== metL (Bifunctional aspartokinase/homoserine dehydrogenase 2), Escherichia coli ==

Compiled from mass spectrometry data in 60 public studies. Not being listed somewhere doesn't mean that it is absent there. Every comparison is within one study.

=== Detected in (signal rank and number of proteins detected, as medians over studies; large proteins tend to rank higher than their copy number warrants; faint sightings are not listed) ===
cultured cells (Escherichia coli with Escherichia virus T7)  rank 540 of 2700 (1 study)
cultured cells  rank 670 of 1800 (53 studies, middle half 470 to 980)
cultured cells (Escherichia coli with Piromyces finnis)  rank 750 of 1600 (1 study)
cultured cells (Escherichia coli with Eggerthella lenta)  rank 710 of 1300 (1 study)
cultured cells (Escherichia coli with Escherichia phage hildybeyeler)  rank 1300 of 2400 (1 study)
biofilm  rank 1200 of 2100 (2 studies, 1100 to 1300)

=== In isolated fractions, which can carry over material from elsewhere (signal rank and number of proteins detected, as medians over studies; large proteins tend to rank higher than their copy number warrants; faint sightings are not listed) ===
cultured cells, protein aggregates  rank 250 of 2400 (1 study)
cultured cells, membrane vesicles  rank 220 of 1500 (1 study)
cultured cells, membrane vesicles, gradient fraction 8  rank 250 of 2000 (1 study)
cultured cells, insoluble fraction  rank 270 of 2200 (1 study)
cultured cells, membrane vesicles, gradient fraction 10  rank 210 of 1100 (1 study)
cultured cells, membrane vesicles, gradient fraction 7  rank 330 of 2000 (1 study)
cultured cells, membrane vesicles, gradient fraction 11  rank 350 of 1900 (1 study)
cultured cells, membranes  rank 420 of 2000 (1 study)
cultured cells, membrane vesicles, gradient fraction 6  rank 430 of 2000 (1 study)
cultured cells, soluble fraction  rank 490 of 2100 (1 study)
cultured cells, membrane vesicles, gradient fraction 5  rank 520 of 2000 (1 study)
cultured cells, membrane vesicles, gradient fraction 4  rank 570 of 2000 (1 study)

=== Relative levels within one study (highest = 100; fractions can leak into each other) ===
fractions of cultured cells: membrane vesicles, gradient fraction 8 100, membrane vesicles 97, membrane vesicles, gradient fraction 10 75, membrane vesicles, gradient fraction 7 74, down to membrane vesicles, gradient fraction 3 45

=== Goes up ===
norvaline added vs no addition, editing-deficient IleRS with clpB deletion [Escherichia coli K-12 cells]: 3-fold (n=4)
norvaline added vs no addition, editing-deficient IleRS [Escherichia coli K-12 cells]: 2.9-fold (n=4)
periplasmic hGH production (DsbA signal peptide) vs empty vector [Escherichia coli W3110 Δrha cells carrying a rhamnose-inducible expression vector, grown in LB]: 1.8-fold (n=3)
45 min outgrowth vs stationary phase (0 min) [Escherichia coli K-12 cells growing in LB]: 2.9-fold (n=2)
90 min outgrowth vs stationary phase (0 min) [Escherichia coli K-12 cells growing in LB]: 6.6-fold (n=2)
early stationary phase vs exponential phase [Escherichia coli K-12 DH5α cells grown in M9LB medium]: 1.8-fold (n=3)
early stationary phase vs exponential phase [OOPS interphase (protein-RNA adducts) from UV-cross-linked Escherichia coli K-12 DH5α cells grown in M9LB medium]: 1.7-fold (n=3)
hfq deletion vs wild type [Escherichia coli K-12 MG1655 cells grown in Gutnick minimal medium and nitrogen-starved for 24 h]: 2.4-fold (n=3)
5x rnpA49 amplification vs rnpA49 parent, both at 40 C [Escherichia coli K-12 MG1655 cultures]: 1.5-fold (n=2)
cystobactamid-resistant mutant vs wild type [Escherichia coli clinical isolate 1 cultured to early stationary phase]: 1.7-fold (n=4)
K4M* strain vs K4e parental strain, during mevalonate production [engineered formatotrophic Escherichia coli K4 strains carrying the mevalonate pathway plasmid]: 1.5-fold (n=4)
evolved K4Me1 vs K4e parental strain, during mevalonate production [engineered formatotrophic Escherichia coli K4 strains carrying the mevalonate pathway plasmid]: 1.8-fold (n=4)
evolved K4Me2 vs K4e parental strain, during mevalonate production [engineered formatotrophic Escherichia coli K4 strains carrying the mevalonate pathway plasmid]: 2.9-fold (n=4)
Resc4 expression vs natural metC expression [soluble fraction of E. coli delta metC cells grown in minimal medium to stationary phase]: 8.9-fold (n=3)
0.5 mM IPTG vs no IPTG, phaB plasmid [engineered E. coli strain MX203 cultures]: 2.9-fold (n=3)

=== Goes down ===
periplasmic hGH production (PhoA signal peptide) vs empty vector [Escherichia coli W3110 Δrha cells carrying a rhamnose-inducible expression vector, grown in LB]: 2.1-fold (n=3)
sdsR deletion vs wild type [Escherichia coli K-12 MG1655 cells grown in Gutnick minimal medium and nitrogen-starved for 24 h]: 1.7-fold (n=3)
glucose plus casamino acids vs glucose only, wild type [Escherichia coli BW25113 cells grown in M9 minimal medium]: 4.4-fold (n=3)
glucose plus casamino acids vs glucose only, argR deletion [Escherichia coli BW25113 cells grown in M9 minimal medium]: 9.3-fold (n=3)
glucose plus casamino acids vs glucose only, strain LY177 [Escherichia coli cells grown in M9 minimal medium]: 2.4-fold (n=3)

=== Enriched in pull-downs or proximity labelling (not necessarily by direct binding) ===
phosphohistidine analog probe pull-down vs methyl control probe pull-down [photoaffinity probe streptavidin pull-downs from Escherichia coli K-12 lysate]: 180-fold (n=3)